Schizosaccharomyces pombe SPAC1142.04 (Uncharacterized NOC2 family protein C1142.04) [Q9P7G0]

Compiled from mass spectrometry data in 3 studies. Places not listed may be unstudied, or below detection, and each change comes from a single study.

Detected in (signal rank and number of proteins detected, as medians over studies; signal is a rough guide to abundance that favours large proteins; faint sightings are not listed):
* cultured cells | rank 1100 of 3000 (2 studies, 1000 to 1300)

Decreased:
* phosphate-free medium for 4 h vs before starvation, in Schizosaccharomyces pombe whole-cell lysates: 1.5-fold
* phosphate-free medium for 8 h vs before starvation, in Schizosaccharomyces pombe whole-cell lysates: 1.9-fold
* phosphate-free medium for 12 h vs before starvation, in Schizosaccharomyces pombe whole-cell lysates: 1.8-fold
* phosphate-free medium for 24 h vs before starvation, in Schizosaccharomyces pombe whole-cell lysates: 1.6-fold